## MYO1E – Unconventional myosin-Ie, Homo sapiens [Q12965] (entries 1 to 248 of 744)

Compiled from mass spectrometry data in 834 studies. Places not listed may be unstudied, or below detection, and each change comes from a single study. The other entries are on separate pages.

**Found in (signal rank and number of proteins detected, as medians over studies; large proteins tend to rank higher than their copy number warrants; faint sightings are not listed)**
- THP-1 macrophages (Homo sapiens with Vaccinia virus): rank 66 of 7200 (1 study)
- EBC-1 cells: rank 120 of 7100 (1 study)
- skull bone marrow: rank 97 of 4300 (1 study)
- bone marrow-derived mesenchymal stromal cells: rank 49 of 650 (1 study)
- vertebra bone marrow: rank 220 of 5400 (1 study)
- osteoblasts: rank 270 of 7100 (1 study)
- pelvis bone marrow: rank 250 of 5500 (1 study)
- kidney tubular epithelial cells: rank 380 of 9200 (1 study)
- low-grade serous ovarian cancer cells: rank 280 of 3400 (1 study)
- lymphoblastoid cells: rank 310 of 3600 (2 studies, 200 to 410)
- A549-hACE2 cells: rank 420 of 6700 (1 study)
- A549-hACE2 cells (Homo sapiens with Severe acute respiratory syndrome coronavirus 2): rank 440 of 6700 (1 study)
- HaCaT cells (Homo sapiens with Human alphaherpesvirus 1): rank 410 of 5800 (1 study)
- renal proximal tubular epithelial cells (Homo sapiens with BK polyomavirus): rank 490 of 7500 (1 study)
- LM3 cells: rank 410 of 5300 (1 study)
- urothelial cells: rank 500 of 7500 (1 study)
- KM12L4a cells: rank 430 of 5600 (1 study)
- soleus muscle: rank 450 of 5800 (1 study)
- LS1034 cells: rank 520 of 7900 (1 study)
- cervical squamous cell carcinoma cells: rank 470 of 6300 (1 study)
- renal proximal tubular epithelial cells: rank 520 of 7500 (1 study)
- urothelial cells (Homo sapiens with BK polyomavirus): rank 520 of 7500 (1 study)
- 451Lu cells: rank 380 of 4000 (1 study)
- head and neck squamous cell carcinoma tumor: rank 600 of 9200 (1 study)
- luminal progenitor cells: rank 490 of 5800 (1 study)
- organotypic epidermis: rank 560 of 6700 (1 study)
- glomerulus: rank 290 of 1800 (5 studies, 170 to 920)
- NCI-H1568 cells: rank 600 of 7200 (1 study)
- THP-1 cells (Homo sapiens with Mycobacterium marinum): rank 390 of 3100 (1 study)
- A549 cells (Homo sapiens with Simian adenovirus Y25 with Severe acute respiratory syndrome coronavirus 2): rank 570 of 6400 (1 study)
- fibroblasts (Homo sapiens with Murine respirovirus): rank 670 of 7300 (1 study)
- HCCLM3 cells: rank 640 of 5800 (1 study)
- Burkitt lymphoma tumor: rank 590 of 4900 (1 study)
- SK-MEL-28 cells: rank 890 of 11000 (1 study)
- TIG-3 cells: rank 700 of 6700 (1 study)
- proximal tubular epithelial cells: rank 690 of 6400 (1 study)
- SCC13 cells: rank 600 of 4400 (1 study)
- OECM-1 cells: rank 740 of 6700 (1 study)
- A375R cells: rank 680 of 5600 (1 study)
- OCI-Ly1 cells: rank 820 of 7900 (1 study)
- SCaBER cells: rank 690 of 5400 (1 study)
- osteosarcoma cells: rank 800 of 7100 (1 study)
- A549 cells (Homo sapiens with Influenza B virus): rank 710 of 5300 (1 study)
- OKF6/TERT1 cells: rank 650 of 4100 (1 study)
- mesangial cells: rank 850 of 6800 (1 study)
- arterial media: rank 270 of 670 (1 study)
- mesenchymal stem cells: rank 820 of 6300 (3 studies, 670 to 1300)
- glomeruli: rank 640 of 3800 (2 studies, 410 to 880)
- HFFF-TERT fibroblasts (Homo sapiens with human cytomegalovirus): rank 790 of 5800 (1 study)
- synovial fibroblasts: rank 840 of 6000 (1 study)
- HFFF-TERT fibroblasts (Homo sapiens with Vaccinia virus): rank 920 of 6900 (2 studies, 860 to 990)
- placenta barrier model: rank 930 of 7000 (1 study)
- SNU-C5 cells (Homo sapiens with Escherichia coli): rank 1100 of 9100 (1 study)
- bronchial epithelial cells (Homo sapiens with Severe acute respiratory syndrome coronavirus 2): rank 820 of 5400 (1 study)
- intracellular in epithelial cells (Pseudomonas aeruginosa with Homo sapiens): rank 730 of 4200 (1 study)
- fibroblasts (Homo sapiens with human cytomegalovirus): rank 920 of 6600 (1 study)
- HFFF2 cells: rank 940 of 6700 (1 study)
- skeletal muscle myotubes: rank 670 of 3400 (2 studies, 330 to 1000)
- THP-1 macrophages: rank 790 of 4800 (9 studies, middle half 410 to 880)
- Calu-3 cells (Homo sapiens with Severe acute respiratory syndrome coronavirus 2): rank 990 of 7400 (4 studies, 240 to 1200)
- LS180 cells: rank 1200 of 11000 (1 study)
- HFFF-TERT fibroblasts: rank 980 of 6900 (2 studies, 970 to 980)
- JeKo-1 cells: rank 890 of 5500 (1 study)
- intestinal epithelial cell monolayers: rank 880 of 5500 (1 study)
- AC16 cells (Homo sapiens with Severe acute respiratory syndrome coronavirus 2): rank 800 of 4400 (1 study)
- bronchial epithelial cells (Homo sapiens with Severe acute respiratory syndrome-related coronavirus): rank 890 of 5400 (1 study)
- bone marrow mesenchymal stem cells: rank 920 of 5500 (2 studies, 700 to 1100)
- SNU-C5 cells: rank 1100 of 8000 (1 study)
- A-498 cells: rank 1100 of 7400 (1 study)
- retinal pigment epithelium: rank 1000 of 7100 (1 study)
- GAMG cells: rank 1000 of 7000 (2 studies, 860 to 1200)
- MRC-5 cells (Homo sapiens with Simian adenovirus Y25 with Severe acute respiratory syndrome coronavirus 2): rank 970 of 5900 (1 study)
- AsPC-1 cells: rank 940 of 5300 (2 studies, 920 to 960)
- microglia: rank 1100 of 7200 (1 study)
- A549 cells (Homo sapiens with Influenza A virus): rank 1100 of 7100 (4 studies, 830 to 1400)
- N/TERT keratinocytes: rank 910 of 4700 (1 study)
- cultured breast cell line: rank 1100 of 6900 (1 study)
- HBEC3-KT cells: rank 910 of 4600 (1 study)
- ovarian clear cell carcinoma cells: rank 1100 of 6100 (1 study)
- synovial membrane: rank 1100 of 7000 (1 study)
- iPSC-derived retinal pigment epithelium: rank 1200 of 7600 (1 study)
- NCI-H929 cells: rank 1300 of 8500 (1 study)
- liver spheroids: rank 1100 of 5900 (1 study)
- Panc 10.05 cells: rank 1100 of 5500 (1 study)
- meibomian gland carcinoma cells: rank 870 of 3800 (1 study)
- HaCaT cells: rank 990 of 4900 (6 studies, 400 to 1800)
- SKOV3-IP1 cells: rank 1100 of 6300 (1 study)
- HFFF-TERT fibroblasts (Homo sapiens with Human betaherpesvirus 5): rank 1200 of 7000 (2 studies, 760 to 1600)
- 1BR3-hTERT cells: rank 1200 of 7400 (1 study)
- endothelial cells: rank 940 of 4300 (1 study)
- RCC4 cells: rank 1100 of 6300 (1 study)
- Calu-3 cells: rank 1200 of 7400 (2 studies, 1100 to 1400)
- cholangiocytes: rank 1300 of 7500 (1 study)
- A549 cells (Homo sapiens with Human adenovirus C serotype 5): rank 1100 of 5600 (1 study)
- LP-1 cells: rank 1400 of 8100 (1 study)
- hTERT RPE-1 cells: rank 1300 of 7100 (3 studies, 1100 to 2200)
- pleura: rank 1100 of 5500 (1 study)
- colorectal cancer organoids: rank 1200 of 6200 (3 studies, 780 to 1700)
- A549 cells: rank 1200 of 6300 (27 studies, middle half 770 to 1700)
- KM12SM cells: rank 1300 of 6700 (1 study)
- iPSC-derived endothelial cells: rank 1300 of 6700 (1 study)
- iPSC-derived astrocytes (Homo sapiens with JC polyomavirus): rank 1400 of 7600 (1 study)
- HFFF2 cells (Homo sapiens with Human betaherpesvirus 5): rank 1300 of 6800 (1 study)
- B cells: rank 1100 of 4900 (2 studies, 790 to 1500)
- inner limiting membrane: rank 430 of 670 (1 study)
- COR-L24 cells: rank 1500 of 8500 (1 study)
- Ramos cells: rank 1100 of 4500 (5 studies, 980 to 2700)
- THP-1 cells: rank 1100 of 4400 (9 studies, middle half 970 to 2900)
- metastatic pancreatic ductal adenocarcinoma tumor: rank 1400 of 7000 (1 study)
- Tig120 fibroblasts: rank 1000 of 3500 (1 study)
- pancreatic tumor stroma: rank 750 of 1900 (1 study)
- KM12C cells: rank 1400 of 6800 (1 study)
- HPAC cells: rank 1400 of 6100 (1 study)
- D283 Med cells: rank 1700 of 9600 (1 study)
- valve interstitial cells: rank 1500 of 7600 (1 study)
- monocyte-derived macrophages: rank 1200 of 4300 (9 studies, middle half 940 to 1500)
- stratum corneum: rank 1100 of 3500 (1 study)
- dermal microvascular endothelial cells: rank 1500 of 6700 (2 studies, 700 to 2200)
- cancer-associated fibroblasts: rank 1500 of 6700 (2 studies, 780 to 2200)
- trophectoderm stem cells: rank 990 of 3000 (1 study)
- circulating osteoprogenitor cells: rank 970 of 2900 (1 study)
- SCC61 cells: rank 1000 of 3300 (1 study)
- nasal mucosa: rank 1100 of 4000 (1 study)
- U-87 MG cells: rank 1300 of 5200 (4 studies, 470 to 1700)
- H4 neuroglioma cells: rank 1100 of 3500 (1 study)
- esophageal epithelium: rank 910 of 2500 (1 study)
- jejunal enterocytes: rank 1400 of 6200 (1 study)
- A549 cells (Homo sapiens with Severe acute respiratory syndrome coronavirus 2): rank 1200 of 4100 (4 studies, 740 to 1800)
- podocytes: rank 950 of 2700 (2 studies, 760 to 1100)
- RPE1 cells: rank 1300 of 5100 (2 studies)
- tumor: rank 1500 of 6200 (1 study)
- pancreatic tumor epithelium: rank 1000 of 3200 (1 study)
- A375 cells: rank 1400 of 5800 (13 studies, middle half 1100 to 2100)
- HLE-B3 cells: rank 1300 of 4600 (1 study)
- bronchial epithelial cells: rank 1100 of 3700 (3 studies, 1000 to 1300)
- colon goblet cells: rank 1500 of 6800 (1 study)
- SaOS-2 cells: rank 1400 of 5400 (2 studies, 1200 to 1700)
- enteroids: rank 1500 of 6300 (1 study)
- RERF-LC-KJ cells: rank 1100 of 3300 (1 study)
- K029A cells: rank 1600 of 6600 (1 study)
- tonsil: rank 1400 of 5000 (1 study)
- Hs 578T cells: rank 1400 of 5600 (2 studies, 1200 to 1700)
- hepatic stellate cells: rank 1500 of 6400 (1 study)
- pancreatic tumor: rank 1400 of 5100 (4 studies, 620 to 2000)
- BJ-5ta cells: rank 1600 of 6400 (1 study)
- colon organoids: rank 1400 of 5400 (2 studies, 760 to 2100)
- BT-549 cells: rank 1600 of 7000 (3 studies, 860 to 2400)
- ARPE-19 cells: rank 1600 of 6600 (2 studies, 1100 to 2100)
- GP2d cells: rank 1600 of 6200 (1 study)
- foreskin fibroblasts: rank 1400 of 4900 (2 studies, 1100 to 1700)
- SNU-423 cells: rank 1600 of 6600 (1 study)
- bladder cancer cell lines: rank 1400 of 4900 (1 study)
- sperm: rank 1400 of 5000 (4 studies, 550 to 2900)
- HPAF-II cells: rank 1200 of 3400 (2 studies, 1100 to 1300)
- OPM-2 cells: rank 1800 of 8100 (1 study)
- white matter: rank 1500 of 5200 (2 studies, 1400 to 1600)
- iPSC-derived macrophages: rank 1400 of 4500 (4 studies, 310 to 3300)
- liver sinusoidal endothelial cells: rank 1700 of 6800 (1 study)
- BT-20 cells: rank 1600 of 6000 (2 studies, 860 to 2300)
- skin organoid epidermis: rank 1700 of 7100 (1 study)
- Huh1 cells: rank 1600 of 5900 (2 studies, 780 to 2400)
- iPSC-derived microglia: rank 1400 of 4800 (4 studies, 1300 to 1600)
- dermal lymphatic endothelial cells: rank 1400 of 4600 (1 study)
- low-grade serous ovarian carcinoma cell lines: rank 1500 of 5500 (1 study)
- EGI-1 cells: rank 1600 of 5800 (1 study)
- monocyte-derived dendritic cells: rank 960 of 2100 (1 study)
- macrophages: rank 1300 of 3600 (2 studies, 890 to 1600)
- HT-1080 cells: rank 1900 of 8200 (3 studies, 1700 to 2300)
- dermal fibroblasts: rank 1600 of 5700 (9 studies, middle half 1200 to 1700)
- CuFi-5 cells: rank 1300 of 3700 (1 study)
- HFF-1 cells (Homo sapiens with Human betaherpesvirus 5): rank 1500 of 5100 (1 study)
- SD-1 cells: rank 1600 of 5700 (1 study)
- tumor-associated macrophages: rank 1500 of 4700 (2 studies, 810 to 2100)
- epidermis: rank 920 of 1900 (1 study)
- exocrine pancreas parenchyma: rank 1700 of 5900 (1 study)
- MRC-5 cells: rank 1500 of 4700 (2 studies, 970 to 2000)
- keratinocytes: rank 1400 of 4000 (5 studies, 930 to 2400)
- LX-2 cells: rank 1800 of 7300 (2 studies, 1500 to 2200)
- sputum: rank 1100 of 2600 (1 study)
- 1321N1 cells: rank 2300 of 11000 (1 study)
- mature monocyte-derived dendritic cells (Homo sapiens with human herpesvirus 2): rank 1400 of 3800 (1 study)
- SU.86.86 cells: rank 2000 of 7900 (1 study)
- SK-MEL-239 cells: rank 1500 of 4700 (1 study)
- WM239A cells: rank 1900 of 7200 (1 study)
- OVCAR-8 cells: rank 1800 of 6300 (2 studies, 810 to 2700)
- HFE145 cells: rank 1100 of 2400 (1 study)
- monocyte-derived mature dendritic cells: rank 1400 of 3900 (1 study)
- glioblastoma cells: rank 1900 of 7200 (3 studies, 1500 to 3300)
- cultured cancer cells: rank 2100 of 8300 (1 study)
- PC-3 and PC-3M cells: rank 1200 of 2600 (1 study)
- KM12 cells: rank 1700 of 5500 (2 studies, 860 to 2500)
- SiHa cells (Homo sapiens with Human papillomavirus type 16): rank 1400 of 3900 (1 study)
- olfactory neuroepithelial cells: rank 1200 of 2900 (1 study)
- MDA-MB-231-LM2 cells: rank 1700 of 5600 (1 study)
- PC-3 cells: rank 1800 of 6400 (9 studies, middle half 1700 to 2400)
- monocyte-derived mature dendritic cells (Homo sapiens with Human alphaherpesvirus 2): rank 1400 of 3900 (1 study)
- SK-MEL-147 cells: rank 2100 of 8000 (1 study)
- blood outgrowth endothelial cells: rank 2100 of 8300 (1 study)
- skin fibroblasts: rank 1500 of 4100 (9 studies, middle half 1100 to 2000)
- MDA-MB-468 cells: rank 1900 of 6700 (3 studies, 1200 to 2500)
- lentoid bodies: rank 2200 of 8700 (1 study)
- HPNE cells: rank 1600 of 4900 (1 study)
- endothelial colony forming cells: rank 2100 of 8300 (1 study)
- myospheres: rank 1200 of 2500 (1 study)
- bone marrow mesenchymal stromal cells: rank 1600 of 4800 (2 studies, 1000 to 2200)
- giant cell tumor of bone cells: rank 2000 of 7000 (1 study)
- brain microvascular endothelial cells: rank 1600 of 4900 (5 studies, 1500 to 2100)
- transplanted colon organoids: rank 1600 of 4700 (1 study)
- pancreatic ductal adenocarcinoma xenograft (Homo sapiens with Mus musculus): rank 1200 of 2800 (1 study)
- SK-OV-3 cells: rank 1700 of 4800 (3 studies, 1500 to 1800)
- fibroblastic foci: rank 1300 of 2700 (1 study)
- HK-2 cells (Homo sapiens with Severe acute respiratory syndrome coronavirus 2): rank 1600 of 4300 (1 study)
- aortic endothelial cells: rank 1900 of 6100 (2 studies, 760 to 3000)
- KYSE-270 cells: rank 2200 of 8300 (1 study)
- SW620 cells: rank 2000 of 6700 (4 studies, 1700 to 2400)
- monocyte-derived mature dendritic cells (Homo sapiens with Human alphaherpesvirus 1): rank 1500 of 3900 (1 study)
- mature monocyte-derived dendritic cells: rank 1500 of 3800 (1 study)
- MCF10A cells: rank 1900 of 6000 (8 studies, middle half 1400 to 2400)
- limbal epithelial stem cells: rank 1600 of 4100 (1 study)
- epidermis of skin equivalent: rank 1500 of 3700 (1 study)
- placental villi (Homo sapiens with Zika virus): rank 1400 of 3200 (1 study)
- NCI-H1975 cells: rank 1800 of 5500 (2 studies, 1100 to 2600)
- SW480 and SW620 cells: rank 1500 of 3700 (1 study)
- mature monocyte-derived dendritic cells (Homo sapiens with human herpesvirus 1): rank 1500 of 3800 (1 study)
- fibroblasts: rank 1900 of 5700 (6 studies, 670 to 3100)
- air-liquid interface bronchial epithelial cultures (Homo sapiens with Rhinovirus C): rank 1100 of 1900 (1 study)
- intestinal organoid monolayers (Homo sapiens with microbial community): rank 2000 of 6300 (1 study)
- WaGa cells (Homo sapiens with Merkel cell polyomavirus): rank 1700 of 4200 (1 study)
- mammary epithelial and breast cancer cell lines: rank 1700 of 4300 (1 study)
- MDA-MB-231 cells: rank 2000 of 5900 (17 studies, middle half 1700 to 2600)
- lung endothelial cells: rank 2400 of 8500 (1 study)
- OE33 cells: rank 1800 of 4600 (2 studies, 1700 to 1800)
- colon mucosa: rank 1600 of 3700 (4 studies, 1200 to 1800)
- adipose-derived stem cells: rank 1500 of 3100 (1 study)
- A1847 cells: rank 1700 of 4400 (1 study)
- bronchoalveolar lavage fluid: rank 1800 of 4600 (1 study)
- HCT116 cells: rank 2100 of 6100 (22 studies, middle half 1700 to 2600)
- A549-ACE2 cells (Homo sapiens with Severe acute respiratory syndrome coronavirus 2): rank 2000 of 5700 (3 studies, 1200 to 3200)
- HFF-1 cells: rank 1800 of 4700 (4 studies, 1600 to 2200)
- iPSC-derived cardioids: rank 1800 of 4600 (1 study)
- JJN-3 cells: rank 2400 of 8400 (1 study)
- UM-UC-3 cells: rank 1900 of 5200 (1 study)
- carotid atherosclerotic plaque: rank 1800 of 4400 (1 study)
- HUVEC: rank 2200 of 6500 (5 studies, 1200 to 2800)
- UMRC-2 cells: rank 1300 of 2400 (1 study)
- A549-ACE2 cells (Homo sapiens with Severe acute respiratory syndrome-related coronavirus): rank 2000 of 5700 (1 study)
- monocytes (Homo sapiens with Zika virus): rank 1400 of 2800 (1 study)
- A549-ACE2 cells: rank 2000 of 5700 (3 studies, 1100 to 3200)